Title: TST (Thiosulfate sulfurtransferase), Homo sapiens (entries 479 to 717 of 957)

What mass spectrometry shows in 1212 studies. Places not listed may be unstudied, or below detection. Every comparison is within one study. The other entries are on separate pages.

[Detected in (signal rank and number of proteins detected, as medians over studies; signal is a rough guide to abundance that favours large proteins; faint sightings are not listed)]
- cardiac fibroblasts  no. 1900 of 3900 (1 study)
- H460 cells  no. 2400 of 6500 (1 study)
- U251 cells  no. 2500 of 6600 (2 studies, 1400 to 3500)
- SGBS preadipocytes  no. 1500 of 2600 (1 study)
- foreskin fibroblasts  no. 1700 of 3000 (3 studies, 1500 to 3500)
- HEL92.1.7 cells  no. 2300 of 5800 (1 study)
- HK-2 cells  no. 2100 of 4600 (2 studies, 1500 to 2600)
- endothelial cells  no. 2000 of 4300 (1 study)
- Tig120 fibroblasts  no. 1800 of 3500 (1 study)
- epithelial cells  no. 1600 of 2900 (1 study)
- OVSAHO cells  no. 2200 of 5000 (1 study)
- EA.hy926 cells  no. 2700 of 7900 (2 studies)
- Kasumi-1 cells  no. 2100 of 4500 (3 studies, 1800 to 2100)
- premotor cortex  no. 1900 of 3700 (1 study)
- glioblastoma stem cells  no. 1500 of 2500 (1 study)
- 451Lu cells  no. 1900 of 4000 (1 study)
- KURAMOCHI cells  no. 2200 of 5100 (1 study)
- LOUCY cells  no. 1900 of 3600 (1 study)
- differentiated neurons  no. 1800 of 3200 (1 study)
- HMy2.C1R cells  no. 2700 of 7700 (1 study)
- embryonic stem cells  no. 2600 of 7100 (6 studies, 1400 to 4200)
- SK-MEL-28 cells  no. 2600 of 7000 (2 studies, 2200 to 3000)
- neutrophils  no. 1700 of 2900 (5 studies, 1400 to 2000)
- olfactory neuroepithelial cells  no. 1700 of 2900 (1 study)
- SU-DIPGXIII cells  no. 1600 of 2600 (1 study)
- OKF6/TERT1 cells  no. 2000 of 4100 (1 study)
- HSC-6 cells  no. 1800 of 3200 (1 study)
- melanoma  no. 2700 of 7300 (3 studies, 1200 to 3700)
- Mono-Mac-6 cells  no. 2500 of 6000 (1 study)
- luminal progenitor cells  no. 2400 of 5800 (1 study)
- IGROV1 cells  no. 2300 of 5200 (1 study)
- SK-N-BE(2) cells (Homo sapiens with Human alphaherpesvirus 3)  no. 2400 of 5600 (1 study)
- SQ20B cells  no. 1800 of 3200 (1 study)
- BxPC-3 cells  no. 1900 of 3400 (2 studies)
- THP-1 macrophages  no. 2300 of 4900 (5 studies, 1600 to 2800)
- CD8+ T cells  no. 1700 of 2900 (1 study)
- BT-549 cells  no. 2500 of 5900 (4 studies, 870 to 3000)
- HFFF2 cells  no. 2700 of 6700 (1 study)
- intrahepatic cholangiocarcinoma cell lines  no. 1700 of 2700 (1 study)
- A549 cells (Homo sapiens with Simian adenovirus Y25 with Severe acute respiratory syndrome coronavirus 2)  no. 2600 of 6400 (1 study)
- CD8+ CAR-T cells  no. 2600 of 6400 (1 study)
- SK-N-SH cells (Homo sapiens with Severe acute respiratory syndrome coronavirus 2)  no. 2200 of 4600 (1 study)
- skin fibroblasts  no. 2200 of 4500 (6 studies, 1500 to 2700)
- MRC-5 cells  no. 2500 of 5900 (1 study)
- CD4+ T cells  no. 2900 of 7700 (2 studies, 2700 to 3100)
- KGN cells  no. 2200 of 4600 (2 studies, 1800 to 2600)
- COR-L24 cells  no. 3000 of 8500 (1 study)
- sonicate fluid  no. 1700 of 2700 (1 study)
- neural stem cells  no. 3000 of 8400 (2 studies, 2400 to 3600)
- monocyte-derived mature dendritic cells  no. 2100 of 3900 (1 study)
- dermal fibroblasts  no. 2500 of 5800 (7 studies, 1200 to 4100)
- RPTEC/TERT1 cells  no. 1900 of 3300 (2 studies, 1800 to 2000)
- midbrain organoids  no. 2600 of 6300 (1 study)
- Ishikawa cells  no. 2400 of 5400 (2 studies, 1700 to 3200)
- SK-OV-3 cells  no. 2100 of 3900 (2 studies, 1100 to 3100)
- iPS cells  no. 2200 of 4300 (3 studies, 2000 to 2700)
- embryoid bodies  no. 2800 of 7200 (1 study)
- parietal cortex  no. 2000 of 3700 (1 study)
- HT-1080 cells  no. 2700 of 6600 (2 studies, 2600 to 2800)
- pancreatic stellate cells  no. 1800 of 2800 (2 studies, 710 to 2800)
- RD cells  no. 3000 of 7700 (2 studies, 2500 to 3400)
- mitral valve  no. 1800 of 3000 (1 study)
- GAMG cells  no. 2800 of 7000 (2 studies, 2600 to 3000)
- BJ fibroblasts  no. 1700 of 2500 (1 study)
- TEX cells  no. 2800 of 6800 (1 study)
- SK-N-BE(2) cells  no. 2800 of 6600 (2 studies, 2300 to 3300)
- induced neurons  no. 3000 of 7600 (3 studies, 2800 to 3800)
- trophoblast stem cells  no. 2500 of 5200 (2 studies, 2400 to 2500)
- SUM159PT cells  no. 2600 of 6000 (4 studies, 1700 to 3100)
- myotubes  no. 2100 of 3700 (2 studies, 980 to 3200)
- ventricular zone  no. 1700 of 2600 (1 study)
- N/TERT-1 keratinocytes  no. 2900 of 6900 (1 study)
- JHOC-5 cells  no. 2900 of 6900 (2 studies, 2500 to 3200)
- OECM-1 cells  no. 2800 of 6700 (1 study)
- pancreatic neuroendocrine neoplasm  no. 2900 of 7000 (1 study)
- MCF7 and T47D cells  no. 3000 of 7400 (1 study)
- SK-N-SH cells  no. 2000 of 3300 (1 study)
- iris  no. 1800 of 2800 (1 study)
- stem cell-derived cerebral organoids  no. 2600 of 5600 (1 study)
- mammary xenograft tumor (Homo sapiens with Mus musculus)  no. 3200 of 8100 (1 study)
- RPE1 cells  no. 2400 of 4600 (3 studies, 2000 to 2600)
- Hs 766T cells  no. 1800 of 2700 (1 study)
- neuroepithelial stem cells  no. 2000 of 3200 (1 study)
- MRC-5 cells (Homo sapiens with Simian adenovirus Y25 with Severe acute respiratory syndrome coronavirus 2)  no. 2700 of 5900 (1 study)
- neural stem cell spheroids  no. 1800 of 2600 (1 study)
- H4 cells  no. 2500 of 5100 (1 study)
- ChiPS4 cells  no. 2200 of 3900 (1 study)
- aortic valve  no. 2200 of 3800 (1 study)
- mature monocyte-derived dendritic cells (Homo sapiens with human herpesvirus 1)  no. 2200 of 3800 (1 study)
- HAP1 cells  no. 3000 of 7100 (10 studies, middle half 2300 to 4000)
- 2102Ep cells  no. 2000 of 3200 (1 study)
- MelJuSo cells  no. 2900 of 6700 (1 study)
- iPSC-derived neurons  no. 3100 of 7500 (4 studies, 1700 to 4100)
- sperm  no. 2600 of 5000 (3 studies, 2100 to 3000)
- EGI-1 cells  no. 2800 of 5800 (1 study)
- BE(2)-C cells  no. 3100 of 7400 (1 study)
- temporal lobe  no. 2200 of 3800 (1 study)
- CD4+ CAR-T cells  no. 2600 of 5100 (1 study)
- SH-SY5Y cells  no. 3300 of 8000 (8 studies, middle half 2700 to 3600)
- differentiated neural progenitor cells  no. 2800 of 5900 (1 study)
- A375 cells  no. 2900 of 6200 (9 studies, middle half 2100 to 3700)
- pancreatic cancer cells  no. 2900 of 6300 (3 studies, 1400 to 3700)
- UPMD2 cells  no. 2100 of 3200 (1 study)
- H9 embryonic stem cells  no. 2500 of 4600 (1 study)
- WPMY-1 cells  no. 2100 of 3100 (1 study)
- JeKo-1 cells  no. 2800 of 5500 (1 study)
- SK-MEL-239 cells  no. 2600 of 4700 (1 study)
- HEK293A cells  no. 2500 of 4400 (1 study)
- HCT-15 cells  no. 2900 of 5900 (2 studies, 1800 to 4000)
- HMEC-1 cells  no. 2200 of 3300 (1 study)
- K562 cells  no. 3100 of 6500 (18 studies, middle half 2400 to 3500)
- LGG275 astrocytoma cells  no. 2800 of 5300 (1 study)
- KBM-7 cells  no. 3300 of 7500 (1 study)
- SNU-C5 cells (Homo sapiens with Escherichia coli)  no. 3700 of 9100 (1 study)
- PNT1A cells  no. 2800 of 5300 (1 study)
- Ewing sarcoma xenograft tumors (Homo sapiens with Mus musculus)  no. 2900 of 5600 (1 study)
- paraganglioma  no. 2300 of 3500 (1 study)
- fibroblasts (Homo sapiens with human cytomegalovirus)  no. 3100 of 6600 (1 study)
- HEK293T cells (Homo sapiens with Severe acute respiratory syndrome coronavirus 2)  no. 2800 of 5200 (1 study)
- CuFi-5 cells  no. 2400 of 3700 (1 study)
- A673 cells  no. 3000 of 5900 (2 studies, 2800 to 3200)
- gingival fibroblasts (Homo sapiens with Human alphaherpesvirus 1)  no. 2800 of 5200 (1 study)
- cortical organoids  no. 2700 of 4900 (2 studies, 2400 to 3000)
- urothelial tumoroids  no. 2400 of 3800 (1 study)
- monocyte-derived mature dendritic cells (Homo sapiens with Human alphaherpesvirus 1)  no. 2500 of 3900 (1 study)
- LP-1 cells  no. 3600 of 8100 (1 study)
- JJN-3 cells  no. 3700 of 8400 (1 study)
- iPSC-derived cardioids  no. 2800 of 4600 (1 study)
- urothelial tumor cells  no. 2500 of 3700 (1 study)
- trophectoderm-like cells  no. 3900 of 8600 (1 study)
- LX-2 cells  no. 3600 of 7300 (2 studies, 3000 to 4200)
- iPSC-derived cardiomyocyte differentiation culture  no. 2800 of 4400 (1 study)
- BLM cells  no. 3700 of 7700 (1 study)
- SNU-C5 cells  no. 3800 of 8000 (1 study)
- cancer cell lines  no. 3500 of 6900 (2 studies, 2600 to 4400)
- A375R cells  no. 3200 of 5600 (1 study)
- ovarian clear cell carcinoma cells  no. 3300 of 6100 (1 study)
- HFFF-TERT fibroblasts (Homo sapiens with Human betaherpesvirus 5)  no. 3600 of 7000 (2 studies, 3500 to 3600)
- LUHMES cells  no. 2900 of 4700 (2 studies, 2300 to 3500)
- RH36 cells  no. 2800 of 4300 (1 study)
- AGS cells  no. 3100 of 5300 (3 studies, 2200 to 3600)
- hTERT RPE-1 cells  no. 3700 of 7100 (3 studies, 1900 to 3900)
- SEM cells  no. 3900 of 8100 (1 study)
- ARPE-19 cells  no. 3500 of 6600 (2 studies, 2800 to 4300)
- Panc-1 cells  no. 3700 of 7200 (4 studies, 2900 to 4100)
- Ramos cells  no. 3600 of 6800 (1 study)
- NT2-D1 cells  no. 3100 of 5000 (1 study)
- Ewing sarcoma cells  no. 3800 of 7300 (1 study)
- HD-MB03 cells  no. 3000 of 4300 (2 studies, 2400 to 3500)
- dermal microvascular endothelial cells  no. 3700 of 6700 (2 studies, 3200 to 4300)
- fibroblasts (Homo sapiens with Murine respirovirus)  no. 3900 of 7300 (1 study)
- NALM-6 cells  no. 4100 of 8100 (1 study)
- Capan-2 cells  no. 3200 of 4900 (1 study)
- temporal cortex  no. 3400 of 5300 (1 study)
- SD-1 cells  no. 3500 of 5700 (1 study)
- LPS141 cells  no. 3800 of 6600 (1 study)
- pleura  no. 3500 of 5500 (1 study)
- urothelial cells (Homo sapiens with BK polyomavirus)  no. 4200 of 7500 (1 study)
- WM239A cells  no. 4100 of 7200 (1 study)
- MD55A3 cells  no. 4300 of 7700 (1 study)
- urothelial cells  no. 4300 of 7500 (1 study)
- Jurkat cells  no. 4100 of 6700 (6 studies, 2400 to 5600)
- KG-1a cells  no. 3900 of 6000 (1 study)
- HFFF-TERT fibroblasts (Homo sapiens with human cytomegalovirus)  no. 4400 of 7300 (1 study)
- LM2 cells  no. 4400 of 7400 (1 study)
- BJ-5ta cells  no. 4100 of 6400 (1 study)
- RC-K8 cells  no. 4600 of 7800 (1 study)
- synovial membrane  no. 4500 of 7000 (1 study)
- cultured breast cell line  no. 4600 of 6900 (1 study)
- iPSC-derived dopaminergic neurons  no. 5100 of 8800 (1 study)
- SK-MEL-147 cells  no. 4900 of 8000 (1 study)
- iPSC-derived neuronal cells  no. 4900 of 7600 (1 study)
- SK-MEL-2 cells  no. 5100 of 8000 (1 study)
- 1BR3-hTERT cells  no. 4900 of 7400 (1 study)
- T-ALL cells  no. 5000 of 7500 (1 study)
- MEL202 R625G-DEG cells  no. 5200 of 7900 (1 study)
- U-87 MG cells  no. 5200 of 7900 (2 studies, 5100 to 5400)
- iPSC-derived astrocytes (Homo sapiens with JC polyomavirus)  no. 5200 of 7600 (1 study)
- D283 Med cells  no. 6100 of 9600 (1 study)

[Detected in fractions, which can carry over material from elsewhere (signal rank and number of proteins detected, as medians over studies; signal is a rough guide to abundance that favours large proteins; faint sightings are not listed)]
- liver, low-speed pellet  no. 51 of 3600 (1 study)
- liver, RIPA-soluble fraction  no. 97 of 2200 (1 study)
- liver, mitochondria  no. 58 of 520 (1 study)
- liver, S9 fraction  no. 76 of 850 (1 study)
- gastric mucus, mucus  no. 150 of 970 (1 study)
- blood plasma, extracellular vesicles  no. 250 of 2700 (2 studies, 160 to 340)
- MCF7 cells, membrane and organelle fraction  no. 220 of 1800 (1 study)
- MDA-MB-231 cells, membranes  no. 370 of 4300 (1 study)
- primary hepatocytes, culture medium  no. 160 of 870 (1 study)
- liver, microsomes  no. 350 of 3800 (1 study)
- MCF7 cells, nucleus  no. 180 of 980 (1 study)
- kidney tubulointerstitium, extracellular matrix-enriched fraction  no. 230 of 1500 (1 study)
- hippocampus, lysis buffer extract  no. 490 of 4300 (1 study)
- liver, RIPA-insoluble fraction  no. 300 of 1600 (1 study)
- HEK293 cells, mitochondria  no. 560 of 5200 (4 studies, 380 to 570)
- umbilical vein endothelial cells, mitochondria  no. 430 of 2900 (1 study)
- U2OS cells, mitochondrial membranes  no. 500 of 3600 (1 study)
- HCT116 cells, mitochondria  no. 270 of 1000 (1 study)
- neuroblastoma xenograft, plasma membrane  no. 580 of 4400 (1 study)
- substantia nigra, synaptosomes  no. 290 of 1100 (1 study)
- SK-OV-3 cells, extracellular vesicles  no. 320 of 1200 (1 study)
- HEK293T cells, mitochondria  no. 510 of 2800 (3 studies, 350 to 520)
- umbilical vein endothelial cells, mitochondria (Homo sapiens with Acinetobacter baumannii)  no. 510 of 2600 (1 study)
- glomerulus, cellular fraction  no. 480 of 2300 (1 study)
- IMR-90 cells, soluble fraction  no. 850 of 7100 (1 study)
- fibroblasts, mitochondria  no. 500 of 2300 (1 study)
- Caco-2 cells, membranes  no. 530 of 2600 (1 study)
- K562 cells, mitochondria  no. 600 of 3100 (1 study)
- adipocytes, mitochondria  no. 510 of 2000 (1 study)
- kidney organoids, extracellular matrix  no. 690 of 3500 (1 study)
- HAP1 cells, mitochondria  no. 620 of 2700 (1 study)
- retinal pigment epithelium, mitochondria-enriched fraction  no. 770 of 4100 (1 study)
- engineered vascular tissue, soluble extract  no. 1100 of 8100 (1 study)
- kidney tubulointerstitium, cellular fraction  no. 550 of 2000 (1 study)
- U2OS cells, mitochondria  no. 590 of 2100 (1 study)
- PC-3 cells, extracellular vesicles  no. 780 of 3600 (1 study)
- glioblastoma cells, mitochondria-associated membranes  no. 1200 of 7500 (1 study)
- HEK293 cells, exported nanoparticle-condensate complexes  no. 690 of 2500 (1 study)
- HEK293 cells, nucleoplasm  no. 840 of 3700 (2 studies, 740 to 950)
- U2OS cells, mitochondria-enriched membranes  no. 880 of 3900 (1 study)
- engineered vascular tissue, ECM-enriched extract (guanidine)  no. 1300 of 7800 (1 study)
- HEK293 cells, soluble fraction  no. 990 of 4300 (1 study)
- fibroblasts, mitochondria-enriched membranes  no. 860 of 3100 (1 study)
- angular gyrus, sarkosyl-insoluble fraction  no. 990 of 4000 (1 study)
- retina, lysis buffer extract  no. 1100 of 4400 (1 study)
- kidney organoids, cellular fraction  no. 1000 of 4100 (1 study)
- HCT116 cells, nucleus  no. 1100 of 4700 (1 study)
- bronchial epithelial cells, mucus  no. 1200 of 4000 (1 study)
- LNCaP cells, extracellular vesicles  no. 1100 of 3800 (1 study)

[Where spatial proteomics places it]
- mitochondrion  U2OS cells, Flp-In 293 cells, MRC-5 cells, fibroblasts, liver, HEK293 cells, SGBS adipocytes, THP-1 cells, iNeurons, iPSC-CMs, A549 cells

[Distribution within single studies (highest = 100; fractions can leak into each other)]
- liver cancer cell lines 100, large intestine cancer cell lines 72, prostate cancer cell lines 59, pancreas cancer cell lines 54, down to soft tissue cancer cell lines 25
- MCF7 cells 100, LCC2 cells 79, BT-549 cells 76, HCC1937 cells 73, down to HCC1187 cells 54
- MCF7 cells 100, HCC1143 cells 74, BT-20 cells 64, HCC1419 cells 61, down to HCC38 cells 47
- hepatocytes 100, Kupffer cells 13, hepatic stellate cells 2, liver sinusoidal endothelial cells 2
- HT-29 cells 100, induced pluripotent stem cells 21, RKO cells 18
- embryoid bodies 100, foreskin fibroblasts 64, embryonic stem cells 56
- KOPN-8 cells cell surface 100, BEL-1 cells cell surface 53, RS4;11 cells cell surface 29, EBV B lymphoblastoid cells cell surface 26
- MOLM-13 cells 100, ML-2 cells 92, HL-60 cells 92, U-937 cells 78, down to ME-1 cells 8
- SK-MEL-3 cells 100, SH-4 cells 92, G-361 cells 60, RPMI-7951 cells 49, down to SK-MEL-1 cells 12
- Kasumi-10 cells 100, MHH-CALL-3 cells 94, COG-LL-402h cells 82, MHH-CALL-2 cells 78, down to MOLT-3 cells 20